**LOC123114022, Uncharacterized protein in Triticum aestivum**

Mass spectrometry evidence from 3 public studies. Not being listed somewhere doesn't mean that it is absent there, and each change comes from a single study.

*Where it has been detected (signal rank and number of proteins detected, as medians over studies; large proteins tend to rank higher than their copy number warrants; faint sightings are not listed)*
- leaf | rank 130 of 2100 (2 studies, 35 to 230)

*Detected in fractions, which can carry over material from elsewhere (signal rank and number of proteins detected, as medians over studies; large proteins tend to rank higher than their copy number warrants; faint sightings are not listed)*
- leaf, chloroplasts | rank 49 of 550 (1 study)

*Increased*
- drought (20% PEG-6000, 8 days) vs control, in leaves of hydroponically grown wheat seedlings (cultivar Leningradskaya 6): 1.5× (n=3)